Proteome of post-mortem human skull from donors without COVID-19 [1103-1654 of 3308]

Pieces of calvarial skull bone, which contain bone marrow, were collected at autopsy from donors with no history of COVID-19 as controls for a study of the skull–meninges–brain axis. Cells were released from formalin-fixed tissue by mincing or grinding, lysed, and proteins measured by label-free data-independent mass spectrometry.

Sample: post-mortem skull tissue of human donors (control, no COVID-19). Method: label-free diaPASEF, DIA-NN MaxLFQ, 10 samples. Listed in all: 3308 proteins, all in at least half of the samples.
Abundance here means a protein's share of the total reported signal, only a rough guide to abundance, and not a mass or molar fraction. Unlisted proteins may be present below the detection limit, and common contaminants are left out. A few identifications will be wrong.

Rank	Gene	Abundance (ppm)	Seen in
1103	LTA4H	94	10/10
1104	CUL5	94	9/10
1105	ME2	94	10/10
1106	DHRS7	94	10/10
1107	MAOA	94	9/10
1108	TFG	93	9/10
1109	CSDE1	93	8/10
1110	FUCA1	93	10/10
1111	CFHR1	93	10/10
1112	ACSL1	93	10/10
1113	CALM1/CALM2/CALM3	93	10/10
1114	TRA2B	93	10/10
1115	RAB32	93	10/10
1116	EIF2S1	93	10/10
1117	ENAH	93	9/10
1118	PCBP1	93	10/10
1119	IGHV3-64	93	9/10
1120	SCCPDH	93	10/10
1121	RAD23B	93	10/10
1122	STXBP1	93	10/10
1123	IARS1	93	10/10
1124	ALOX5AP	93	8/10
1125	MAP2K7	92	5/10
1126	ADIPOQ	92	9/10
1127	QARS1	92	10/10
1128	TNS1	92	10/10
1129	COCH	92	9/10
1130	RPS24	92	10/10
1131	DES	92	10/10
1132	MOGS	91	10/10
1133	U2AF2	91	10/10
1134	KCNAB2	91	9/10
1135	CACYBP	91	10/10
1136	STRN	91	7/10
1137	TIMP3	91	10/10
1138	ITIH5	91	10/10
1139	PPIL1	91	10/10
1140	RHOG	91	8/10
1141	CSK	90	9/10
1142	AHCYL2	90	7/10
1143	LARS1	90	10/10
1144	MYO18A	90	10/10
1145	SARS1	90	10/10
1146	IFITM5	90	8/10
1147	RPL31	90	8/10
1148	TLN2	90	10/10
1149	PSMC6	90	10/10
1150	MYO1B	90	10/10
1151	SRSF6	89	9/10
1152	PECAM1	89	9/10
1153	KHSRP	89	10/10
1154	U2AF1	89	9/10
1155	CD59	89	10/10
1156	PMVK	89	9/10
1157	MYO1G	89	9/10
1158	COASY	89	10/10
1159	GBE1	89	10/10
1160	PTPRC	89	10/10
1161	PNPO	89	9/10
1162	DSP	88	10/10
1163	PSMB3	88	10/10
1164	CAPG	88	10/10
1165	COPB1	88	10/10
1166	WDR37	88	10/10
1167	LGALS9	88	9/10
1168	GIMAP4	88	10/10
1169	CUL3	88	10/10
1170	TBCK	88	8/10
1171	PTRHD1	88	10/10
1172	PSMB4	88	10/10
1173	ECI1	88	10/10
1174	VWA5A	87	10/10
1175	UBL4A	87	8/10
1176	PDCD10	87	10/10
1177	UTRN	87	10/10
1178	CKM	87	9/10
1179	FCGBP	87	10/10
1180	ALDH1A2	87	9/10
1181	BANF1	87	10/10
1182	MEPE	87	7/10
1183	COPS4	87	10/10
1184	UBR4	87	10/10
1185	CPS1	87	8/10
1186	SCYL2	86	8/10
1187	CBR3	86	9/10
1188	COMMD3	86	10/10
1189	COMMD5	86	10/10
1190	DNPEP	86	10/10
1191	IGHV3-13	86	8/10
1192	CRYL1	86	10/10
1193	CORO7	86	9/10
1194	AP1B1	86	10/10
1195	RPA1	86	10/10
1196	GRK2	85	10/10
1197	FUBP3	85	10/10
1198	GMFG	85	9/10
1199	IGFBP3	85	10/10
1200	ILF3	85	10/10
1201	SNX12	85	10/10
1202	CKAP4	85	9/10
1203	GFAP	85	10/10
1204	SF3B1	85	10/10
1205	SYNGR2	85	9/10
1206	NRM	85	10/10
1207	FAT2	84	9/10
1208	TIPRL	84	9/10
1209	MCM5	84	8/10
1210	ALDH16A1	84	10/10
1211	LRPAP1	84	9/10
1212	RPLP2	84	10/10
1213	MRPS15	84	8/10
1214	MB	84	9/10
1215	HNRNPUL2	84	9/10
1216	PTPN11	84	10/10
1217	NDUFV1	83	10/10
1218	PGM2L1	83	10/10
1219	SEC11C	83	9/10
1220	DDX1	83	10/10
1221	VPS13C	83	10/10
1222	KIF5B	83	9/10
1223	SLC2A3/SLC2A14	83	9/10
1224	HNMT	83	9/10
1225	EFHD2	83	10/10
1226	ATP1A1	83	10/10
1227	ACAA2	83	10/10
1228	SIGLEC1	83	9/10
1229	PGM2	83	9/10
1230	MFAP4	83	10/10
1231	PSMB9	83	10/10
1232	MGAT1	82	10/10
1233	NCAM1	82	10/10
1234	SLC25A3	82	9/10
1235	MRPL46	82	9/10
1236	DNAJA4	82	8/10
1237	LONP1	82	10/10
1238	EHD4	82	10/10
1239	AK3	82	10/10
1240	BAG6	81	10/10
1241	PSTPIP2	81	7/10
1242	RIC8A	81	10/10
1243	MFAP2	81	10/10
1244	ECH1	81	10/10
1245	MCAM	81	10/10
1246	FCSK	81	10/10
1247	NEDD4L	81	10/10
1248	PROCR	81	10/10
1249	ERAP1	81	10/10
1250	RPS14	81	10/10
1251	SAP18	81	8/10
1252	CDC37	81	10/10
1253	ARGLU1	81	9/10
1254	ARRB2	80	8/10
1255	TTLL12	80	10/10
1256	PTBP1	80	10/10
1257	TSPO	80	8/10
1258	GNPDA1	80	10/10
1259	RPL5	80	8/10
1260	PDCD4	80	10/10
1261	PSMD5	80	10/10
1262	SNTB2	80	10/10
1263	DPP4	80	10/10
1264	GFPT1	79	10/10
1265	CAVIN2	79	10/10
1266	CYCS	79	10/10
1267	RPL18	79	10/10
1268	HDLBP	79	10/10
1269	IGLV3-21	79	6/10
1270	RBM12B	79	9/10
1271	USP15	79	10/10
1272	PTPA	79	10/10
1273	ADD2	79	9/10
1274	SART3	79	10/10
1275	OSBP	79	9/10
1276	STING1	79	10/10
1277	SNRNP40	79	9/10
1278	ISYNA1	78	10/10
1279	ATP2A2	78	9/10
1280	CUL1	78	10/10
1281	SF3A2	78	9/10
1282	S100A10	78	10/10
1283	TRIM28	78	9/10
1284	BZW1	78	8/10
1285	NIBAN2	78	10/10
1286	NAPA	78	10/10
1287	CD9	78	10/10
1288	POLR1C	78	7/10
1289	DTYMK	77	10/10
1290	SNX8	77	8/10
1291	GNAI3	77	10/10
1292	HP1BP3	77	10/10
1293	MRPL43	77	8/10
1294	SMCHD1	77	9/10
1295	SEC31A	77	10/10
1296	DCTN1	77	10/10
1297	ECHS1	77	8/10
1298	SYNCRIP	77	10/10
1299	ARG1	77	10/10
1300	DYNLRB1	77	10/10
1301	P3H1	77	10/10
1302	DNM3	77	10/10
1303	PRKACB	76	10/10
1304	APP	76	9/10
1305	WDR77	76	10/10
1306	CSAD	76	10/10
1307	UQCRC2	76	10/10
1308	VAMP7	76	8/10
1309	BLOC1S2	76	6/10
1310	PSMB5	76	9/10
1311	EPB41L2	76	10/10
1312	MYOF	76	10/10
1313	PGM5	75	9/10
1314	FCGR1A	75	9/10
1315	CASP8	75	6/10
1316	DPP7	75	9/10
1317	IGLV3-9	75	9/10
1318	ALDH7A1	75	9/10
1319	HGD	75	8/10
1320	RSL1D1	75	8/10
1321	AGRN	75	10/10
1322	RTCB	75	10/10
1323	NPEPPS	75	10/10
1324	PLEK	75	10/10
1325	NME2	75	10/10
1326	TUT4	75	9/10
1327	RPE	75	9/10
1328	UBE2I	75	10/10
1329	VARS1	75	10/10
1330	TOP2A	75	8/10
1331	AIMP1	75	9/10
1332	CLINT1	75	10/10
1333	IDH3A	75	10/10
1334	PSMB7	75	10/10
1335	APOA2	74	8/10
1336	ELMO1	74	8/10
1337	OXSR1	74	10/10
1338	ATP5ME	74	10/10
1339	SERPINH1	74	10/10
1340	SBDS	74	10/10
1341	DDX23	74	9/10
1342	SRCAP	74	8/10
1343	C2CD5	74	9/10
1344	LDAH	74	10/10
1345	SEC24C	74	10/10
1346	ISOC1	74	10/10
1347	NUP210	74	9/10
1348	SNRPA	74	10/10
1349	RPL21	74	9/10
1350	NDUFB4	74	10/10
1351	DNAJC13	73	9/10
1352	NT5E	73	7/10
1353	PTGR1	73	10/10
1354	FLNC	73	9/10
1355	WBP2	73	10/10
1356	HNRNPH3	73	9/10
1357	TST	73	8/10
1358	SORL1	73	9/10
1359	HUWE1	73	10/10
1360	NIT1	73	9/10
1361	UROD	73	10/10
1362	CASP3	73	9/10
1363	PLPBP	73	10/10
1364	TMX1	73	10/10
1365	RPS28	73	10/10
1366	S100P	73	8/10
1367	LAMTOR3	73	10/10
1368	NUCB1	73	10/10
1369	RPS6KA3	73	10/10
1370	KXD1	73	9/10
1371	MYCBP2	72	10/10
1372	FKBP4	72	10/10
1373	CNOT1	72	8/10
1374	PSMD12	72	10/10
1375	MMAB	72	10/10
1376	PC	72	10/10
1377	WDR91	72	10/10
1378	ISLR	72	10/10
1379	HNRNPL	72	8/10
1380	SEPTIN2	72	10/10
1381	UBA2	72	10/10
1382	SMARCC2	71	9/10
1383	SUPT5H	71	8/10
1384	MRPS34	71	10/10
1385	TAOK3	71	10/10
1386	SAA1/SAA2	71	8/10
1387	MYH7/MYH6	71	8/10
1388	RBBP4/RBBP7	71	10/10
1389	GRB2	71	10/10
1390	ACADM	71	9/10
1391	FDPS	71	10/10
1392	MAP2K3	70	7/10
1393	SNX6	70	10/10
1394	ITGB4	70	10/10
1395	NQO1	70	10/10
1396	NNMT	70	6/10
1397	MKI67	70	9/10
1398	GARS1	70	10/10
1399	RPL11	70	9/10
1400	HLA-B	70	9/10
1401	PIP4K2C	70	8/10
1402	SLC27A3	70	10/10
1403	SRSF9	70	9/10
1404	GNA13	70	10/10
1405	PIK3R1	70	10/10
1406	PURA	70	10/10
1407	VAC14	70	10/10
1408	ETFA	70	7/10
1409	CUL2	70	10/10
1410	TMED10	70	9/10
1411	TOP1	70	8/10
1412	CDC5L	70	10/10
1413	IGHV1-18	70	10/10
1414	TPR	69	10/10
1415	ARF5	69	10/10
1416	ROCK1	69	8/10
1417	ATG7	69	10/10
1418	ARHGAP4	69	9/10
1419	LRRFIP1	69	10/10
1420	NASP	69	9/10
1421	FN3KRP	69	9/10
1422	RRAGC	69	10/10
1423	RUVBL1	69	10/10
1424	SPARCL1	69	7/10
1425	EOGT	69	10/10
1426	PGLYRP2	69	10/10
1427	SCRN2	69	9/10
1428	MYH11	68	10/10
1429	GALT	68	10/10
1430	ALDH1L1	68	10/10
1431	SRP14	68	9/10
1432	NCF4	68	9/10
1433	USP7	68	9/10
1434	CPB2	68	10/10
1435	SMU1	68	10/10
1436	MCM4	68	9/10
1437	POLR2B	68	9/10
1438	CCDC22	68	10/10
1439	DNAJA3	68	10/10
1440	CYTH1	68	6/10
1441	AARS1	68	9/10
1442	CHMP3	68	7/10
1443	TOR1AIP1	68	10/10
1444	PPP3CA	68	9/10
1445	TAP1	67	9/10
1446	HK3	67	9/10
1447	NDUFA9	67	9/10
1448	ENPEP	67	10/10
1449	CORO1C	67	10/10
1450	LPA	67	10/10
1451	CAPNS1	67	10/10
1452	ACSL3	67	9/10
1453	DDI2	67	10/10
1454	ARAP1	67	7/10
1455	ANKFY1	67	10/10
1456	F5	67	10/10
1457	ACO2	67	8/10
1458	CFP	67	8/10
1459	RPS19	67	10/10
1460	PFDN6	67	10/10
1461	NSFL1C	67	10/10
1462	PRPF38B	67	8/10
1463	APOL2	67	10/10
1464	CACNA2D1	67	10/10
1465	SH3BGRL3	67	10/10
1466	IGLV5-45	67	8/10
1467	RECQL	67	7/10
1468	IGHV1-46	67	9/10
1469	ATAD3B/ATAD3A	66	10/10
1470	PPA2	66	10/10
1471	MRPS2	66	8/10
1472	IKBIP	66	9/10
1473	MMP2	66	10/10
1474	PLVAP	66	7/10
1475	CNP	66	9/10
1476	MRPS24	66	8/10
1477	PSMD13	66	10/10
1478	TRIM25	66	9/10
1479	APPL1	66	10/10
1480	BRIX1	66	9/10
1481	ALDH4A1	66	9/10
1482	USP24	65	10/10
1483	PARP1	65	8/10
1484	DECR1	65	10/10
1485	AKR1D1	65	8/10
1486	PI4K2A	65	10/10
1487	CPSF1	65	10/10
1488	CHMP2A	65	9/10
1489	PARVA	65	10/10
1490	FOLR2	65	8/10
1491	PIN1	65	7/10
1492	CD47	65	10/10
1493	PDXK	65	10/10
1494	HEBP2	65	10/10
1495	EDC4	65	8/10
1496	SLC3A2	65	10/10
1497	PRKCB	65	8/10
1498	MRPL17	65	9/10
1499	RCN3	65	10/10
1500	DNAJC10	65	9/10
1501	SQOR	65	10/10
1502	ALDH18A1	64	9/10
1503	PTPRF	64	8/10
1504	ARHGAP17	64	10/10
1505	CTBS	64	10/10
1506	NCKAP1	64	10/10
1507	EIF2B2	64	10/10
1508	MCM7	64	9/10
1509	AHSP	64	8/10
1510	COX6B1	64	10/10
1511	RPL28	64	8/10
1512	TOLLIP	64	10/10
1513	AIFM1	64	10/10
1514	SSRP1	63	10/10
1515	DNM1L	63	9/10
1516	NEK9	63	9/10
1517	CDH1	63	10/10
1518	ACOT2/ACOT1	63	10/10
1519	HBM	63	9/10
1520	AGL	63	10/10
1521	CISD2	63	9/10
1522	RELA	63	8/10
1523	GP1BB	63	9/10
1524	LNPEP	63	10/10
1525	HMBS	63	8/10
1526	MAOB	63	10/10
1527	PTGFRN	63	7/10
1528	WAS	63	9/10
1529	TNPO3	63	8/10
1530	IMPDH1	63	8/10
1531	APOC1	63	10/10
1532	NAAA	63	9/10
1533	PSMB10	62	10/10
1534	SELENOF	62	8/10
1535	THRAP3	62	8/10
1536	TACC1	62	8/10
1537	HCFC1	62	9/10
1538	MAP4K4	62	8/10
1539	RBM14	62	8/10
1540	PSMD9	62	10/10
1541	DNAJB2	62	9/10
1542	PEA15	62	9/10
1543	ACAT2	62	10/10
1544	ATP6V1H	62	10/10
1545	VDAC1	62	10/10
1546	ETV6	62	6/10
1547	CTBP1	62	10/10
1548	ELAVL1	62	9/10
1549	TM9SF4	62	8/10
1550	XPO1	62	10/10
1551	API5	61	8/10
1552	LTBP3	61	10/10
1553	VPS18	61	9/10
1554	TIMM13	61	8/10
1555	SEC13	61	9/10
1556	FUBP1	61	8/10
1557	SRM	61	9/10
1558	RRBP1	61	10/10
1559	FKBP3	61	10/10
1560	EIF2B4	61	9/10
1561	CCNK	61	7/10
1562	F13B	61	10/10
1563	M6PR	61	9/10
1564	PRC1	61	10/10
1565	STXBP2	61	9/10
1566	NOP56	61	8/10
1567	BAX	61	10/10
1568	MCM2	61	9/10
1569	RCC2	61	9/10
1570	SF3A3	61	10/10
1571	UBE2M	60	9/10
1572	FCN3	60	9/10
1573	PIP4K2A	60	10/10
1574	FARSB	60	10/10
1575	TIMM10	60	6/10
1576	CHMP1A	60	7/10
1577	PBXIP1	60	10/10
1578	RNF213	60	10/10
1579	ADH5	60	10/10
1580	IGHV3-38	60	9/10
1581	MYO5A	60	10/10
1582	NUDT16	60	9/10
1583	ATP6V1D	60	10/10
1584	TELO2	60	8/10
1585	ENDOD1	60	9/10
1586	SNX5	60	10/10
1587	OSTF1	60	10/10
1588	RUNX1	59	9/10
1589	TPM2	59	8/10
1590	EIF3F	59	9/10
1591	DCTN6	59	8/10
1592	YARS1	59	9/10
1593	PDLIM5	59	10/10
1594	EIF4E	59	9/10
1595	EML4	59	10/10
1596	DDX42	59	8/10
1597	IFIT3	59	6/10
1598	GDI1	59	10/10
1599	SERPINB9	59	10/10
1600	RAB5B	59	9/10
1601	PGLS	59	10/10
1602	DDX21	59	9/10
1603	PYGM	59	10/10
1604	TIMP1	59	10/10
1605	XPOT	59	9/10
1606	TMEM63A	59	10/10
1607	CPOX	59	8/10
1608	VPS4A	59	8/10
1609	TBC1D15	58	10/10
1610	CYRIB	58	8/10
1611	OAT	58	10/10
1612	ACACB	58	9/10
1613	LAMTOR5	58	10/10
1614	MRM1	58	7/10
1615	SEPTIN6/SEPTIN11	58	9/10
1616	CHCHD3	58	8/10
1617	CMPK1	58	10/10
1618	SRP9	58	6/10
1619	DOCK2	58	8/10
1620	H2BC1	58	8/10
1621	VCAM1	58	10/10
1622	MXRA8	58	9/10
1623	SLK	58	9/10
1624	AASDHPPT	58	9/10
1625	GYG1	57	10/10
1626	CYB5R1	57	8/10
1627	LAIR1	57	9/10
1628	ALDH1B1	57	10/10
1629	GALNT1	57	8/10
1630	ATP2B4	57	9/10
1631	COL8A1	57	10/10
1632	ABCE1	57	7/10
1633	NAGK	57	9/10
1634	PRRC1	57	9/10
1635	DNMT1	57	8/10
1636	PSMB8	57	10/10
1637	DLAT	57	10/10
1638	TMED4	57	10/10
1639	PSPC1	57	8/10
1640	RABGAP1L	57	10/10
1641	UMPS	57	9/10
1642	IRF9	57	7/10
1643	STAT1	57	10/10
1644	STX8	57	8/10
1645	MRPL15	57	9/10
1646	PRPF40A	56	8/10
1647	PRPF19	56	9/10
1648	NPC2	56	8/10
1649	NENF	56	10/10
1650	SNX4	56	9/10
1651	TUBGCP3	56	8/10
1652	LAS1L	56	8/10
1653	RFC5	56	7/10
1654	CARS1	56	10/10